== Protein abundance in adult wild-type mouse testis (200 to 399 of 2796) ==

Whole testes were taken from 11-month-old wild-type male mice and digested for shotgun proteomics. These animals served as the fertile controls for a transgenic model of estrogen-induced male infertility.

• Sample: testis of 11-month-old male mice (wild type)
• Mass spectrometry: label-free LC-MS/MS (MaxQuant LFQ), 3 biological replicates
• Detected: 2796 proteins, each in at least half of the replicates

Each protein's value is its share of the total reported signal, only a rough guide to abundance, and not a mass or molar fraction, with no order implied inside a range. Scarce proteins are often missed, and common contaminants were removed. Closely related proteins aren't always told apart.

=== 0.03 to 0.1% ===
Acetyl-CoA acetyltransferase, mitochondrial (Acat1); ATP-citrate synthase (Acly); Acrosin-binding protein (Acrbp); Actin, alpha cardiac muscle 1 (Actc1/Acta1); Actin-like protein 7B (Actl7b); Alpha-actinin-4 (Actn4); Alcohol dehydrogenase class-3 (Adh5); Adenosylhomocysteinase (Ahcy); Adenylate kinase isoenzyme 1 (Ak1); Aldo-keto reductase family 1 member A1 (Akr1a1); Aldose reductase-related protein 2 (Akr1b8); Delta-aminolevulinic acid dehydratase (Alad); Retinal dehydrogenase 2 (Aldh1a2); Aldehyde dehydrogenase X, mitochondrial (Aldh1b1); Cytosolic 10-formyltetrahydrofolate dehydrogenase (Aldh1l1); Methylmalonate-semialdehyde/malonate-semialdehyde dehydrogenase [acylating], mitochondrial (Aldh6a1); Alpha-aminoadipic semialdehyde dehydrogenase (Aldh7a1); 4-trimethylaminobutyraldehyde dehydrogenase (Aldh9a1); Annexin A5 (Anxa5); Apolipoprotein A-II (Apoa2); Apolipoprotein A-IV (Apoa4); ADP-ribosylation factor 1 (Arf1/Arf3); Rho GDP-dissociation inhibitor 1 (Arhgdia); ADP-ribosylation factor-like protein 3 (Arl3); Ecto-ADP-ribosyltransferase 3 (Art3); Copper transport protein ATOX1 (Atox1); Sodium/potassium-transporting ATPase subunit alpha-1 (Atp1a1); Sarcoplasmic/endoplasmic reticulum calcium ATPase 2 (Atp2a2); Brain acid soluble protein 1 (Basp1); Branched-chain-amino-acid aminotransferase, mitochondrial (Bcat2).
Basigin (Bsg); Protein chibby homolog 2 (Cby2); Cilia- and flagella-associated protein 36 (Cfap36); Cold-inducible RNA-binding protein (Cirbp); Clusterin (Clu); Cytosolic non-specific dipeptidase (Cndp2); Cytochrome c oxidase subunit 5A, mitochondrial (Cox5a); Cytochrome c oxidase subunit 6C (Cox6c); Carnitine O-palmitoyltransferase 2, mitochondrial (Cpt2); Carnitine O-acetyltransferase (Crat); Citrate synthase, mitochondrial (Cs); NADH-cytochrome b5 reductase 3 (Cyb5r3); Cholesterol side-chain cleavage enzyme, mitochondrial (Cyp11a1); Putative ATP-dependent RNA helicase Pl10 (D1Pas1); DAZ-associated protein 1 (Dazap1); Diazepam-binding inhibitor-like 5 (Dbil5); Dolichyl-diphosphooligosaccharide--protein glycosyltransferase 48 kDa subunit (Ddost); ATP-dependent RNA helicase DDX1 (Ddx1); Spliceosome RNA helicase Ddx39b (Ddx39b); ATP-dependent RNA helicase A (Dhx9); Dihydrolipoyl dehydrogenase, mitochondrial (Dld); DnaJ homolog subfamily A member 4 (Dnaja4); Dihydropyrimidinase-related protein 3 (Dpysl3); Destrin (Dstn); Dynein light chain 2, cytoplasmic (Dynll2); Elongation factor 1-beta (Eef1b); Elongation factor 1-delta (Eef1d); Eukaryotic initiation factor 4A-I (Eif4a1); Band 4.1-like protein 2 (Epb41l2); Bifunctional glutamate/proline--tRNA ligase (Eprs1).
Electron transfer flavoprotein subunit alpha, mitochondrial (Etfa); Filamin-A (Flna); Ferritin heavy chain (Fth1); Ferritin light chain 1 (Ftl1); RNA-binding protein FXR1 (Fxr1); Guanidinoacetate N-methyltransferase (Gamt); Neutral alpha-glucosidase AB (Ganab); Glyceraldehyde-3-phosphate dehydrogenase, testis-specific (Gapdhs); Glutaredoxin-3 (Glrx3); Guanine nucleotide-binding protein G(I)/G(S)/G(T) subunit beta-2 (Gnb2); Glycerol-3-phosphate dehydrogenase [NAD(+)], cytoplasmic (Gpd1); Glutathione S-transferase Mu 6 (Gstm6); Glutathione S-transferase Mu 7 (Gstm7); Glutathione S-transferase P 1 (Gstp1); Histone H2A.V (H2az2/H2az1); Histone H3.3 (H3-3a/H3-5); Trifunctional enzyme subunit beta, mitochondrial (Hadhb); Hydroxyacylglutathione hydrolase, mitochondrial (Hagh); Hexokinase-1 (Hk1); High mobility group protein B1 (Hmgb1); High mobility group protein B2 (Hmgb2); Heterogeneous nuclear ribonucleoprotein D0 (Hnrnpd); Heterogeneous nuclear ribonucleoprotein U (Hnrnpu); Hemopexin (Hpx); Peroxisomal multifunctional enzyme type 2 (Hsd17b4); Heat shock 70 kDa protein 1-like (Hspa1l); Heat shock protein beta-1 (Hspb1); MICOS complex subunit Mic60 (Immt); Inositol monophosphatase 1 (Impa1); Interferon-inducible GTPase 5 (Irgc).
Isovaleryl-CoA dehydrogenase, mitochondrial (Ivd); Acrosomal protein KIAA1210 (Kiaa1210); Glutathione S-transferase LANCL1 (Lancl1); Galectin-1 (Lgals1); Lamin-B1 (Lmnb1); Leukotriene A-4 hydrolase (Lta4h); Lumican (Lum); Leucine zipper transcription factor-like protein 1 (Lztfl1); Microtubule-associated protein 4 (Map4); Malate dehydrogenase, cytoplasmic (Mdh1); LRP chaperone MESD (Mesd); Myosin-9 (Myh9); Nucleosome assembly protein 1-like 1 (Nap1l1); Nucleosome assembly protein 1-like 4 (Nap1l4); N-acetylneuraminate lyase (Npl); Nucleophosmin (Npm1); Nardilysin (Nrdc); Nuclear migration protein nudC (Nudc); Outer dense fiber protein 1 (Odf1); 2-oxoglutarate dehydrogenase complex component E1 (Ogdh); Parkinson disease protein 7 homolog (Park7); Poly(rC)-binding protein 2 (Pcbp2); Protein disulfide-isomerase A4 (Pdia4); ATP-dependent 6-phosphofructokinase, platelet type (Pfkp); 6-phosphogluconate dehydrogenase, decarboxylating (Pgd); 14 kDa phosphohistidine phosphatase (Phpt1); Plectin (Plec); Inorganic pyrophosphatase (Ppa1); Peptidyl-prolyl cis-trans isomerase B (Ppib); Peptidyl-prolyl cis-trans isomerase D (Ppid).
Serine/threonine-protein phosphatase 2A 65 kDa regulatory subunit A alpha isoform (Ppp2r1a); Thioredoxin-dependent peroxide reductase, mitochondrial (Prdx3); cAMP-dependent protein kinase catalytic subunit alpha (Prkaca); Proteasome subunit alpha type-1 (Psma1); Proteasome subunit alpha type-2 (Psma2); Proteasome subunit alpha type-4 (Psma4); Proteasome subunit alpha type-5 (Psma5); Proteasome subunit alpha type-6 (Psma6); Proteasome subunit alpha type-8 (Psma8); Proteasome subunit beta type-5 (Psmb5); 26S proteasome regulatory subunit 7 (Psmc2); 26S proteasome regulatory subunit 10B (Psmc6); 26S proteasome non-ATPase regulatory subunit 1 (Psmd1); 26S proteasome non-ATPase regulatory subunit 11 (Psmd11); 26S proteasome non-ATPase regulatory subunit 7 (Psmd7); Polypyrimidine tract-binding protein 1 (Ptbp1); Polypyrimidine tract-binding protein 2 (Ptbp2); Prostaglandin reductase 1 (Ptgr1); Ras-related protein Rab-1A (Rab1a); Ras-related protein Rab-2A (Rab2a); Ran-specific GTPase-activating protein (Ranbp1); Histone-binding protein RBBP4 (Rbbp4); Ropporin-1 (Ropn1); Ropporin-1-like protein (Ropn1l); Large ribosomal subunit protein uL11 (Rpl12); Large ribosomal subunit protein uL3 (Rpl3); Large ribosomal subunit protein eL6 (Rpl6); Large ribosomal subunit protein uL30 (Rpl7); Large ribosomal subunit protein eL8 (Rpl7a); Large ribosomal subunit protein uL10 (Rplp0).
Dolichyl-diphosphooligosaccharide--protein glycosyltransferase subunit 2 (Rpn2); Small ribosomal subunit protein uS5 (Rps2); Small ribosomal subunit protein uS3 (Rps3); Small ribosomal subunit protein eS1 (Rps3a); RuvB-like 1 (Ruvbl1); RuvB-like 2 (Ruvbl2); SUMO-activating enzyme subunit 1 (Sae1); Methanethiol oxidase (Selenbp1/Selenbp2); Alpha-1-antitrypsin 1-2 (Serpina1b); Serpin B6 (Serpinb6); Protein SET (Set); Splicing factor, proline- and glutamine-rich (Sfpq); S-phase kinase-associated protein 1 (Skp1); ADP/ATP translocase 4 (Slc25a31); Superoxide dismutase [Mn], mitochondrial (Sod2); Sorbitol dehydrogenase (Sord); Sperm surface protein Sp17 (Spa17); Sperm acrosome-associated protein 9 (Spaca9); Spectrin alpha chain, non-erythrocytic 1 (Sptan1); Spectrin beta chain, non-erythrocytic 1 (Sptbn1); Serine/arginine-rich splicing factor 1 (Srsf1); Stathmin (Stmn1); Succinate--CoA ligase [ADP/GDP-forming] subunit alpha, mitochondrial (Suclg1); Sulfotransferase 1E1 (Sult1e1); Transaldolase (Taldo1); TAR DNA-binding protein 43 (Tardbp); Tubulin-specific chaperone A (Tbca); T-complex protein 11 (Tcp11); Tudor domain-containing protein 6 (Tdrd6); Testis-expressed protein 101 (Tex101).
Thimet oligopeptidase (Thop1); Talin-1 (Tln1); Thymosin beta-10 (Tmsb10/Tmsb4x); Mitochondrial import receptor subunit TOM34 (Tomm34); Tropomyosin alpha-1 chain (Tpm1); E3 ubiquitin-protein ligase Trim36 (Trim36); Translin (Tsn); Tubulin alpha-1A chain (Tuba1a); Tubulin beta-3 chain (Tubb3); SUMO-activating enzyme subunit 2 (Uba2); Ubiquitin-conjugating enzyme E2 L3 (Ube2l3); Ubiquitin-conjugating enzyme E2 N (Ube2n); Ubiquitin carboxyl-terminal hydrolase isozyme L3 (Uchl3/Uchl4); UDP-glucose:glycoprotein glucosyltransferase 1 (Uggt1); Ubiquitin carboxyl-terminal hydrolase 5 (Usp5); Ubiquitin carboxyl-terminal hydrolase 7 (Usp7); Valine--tRNA ligase (Vars1); Non-selective voltage-gated ion channel VDAC3 (Vdac3); Exportin-1 (Xpo1); 14-3-3 protein beta/alpha (Ywhab).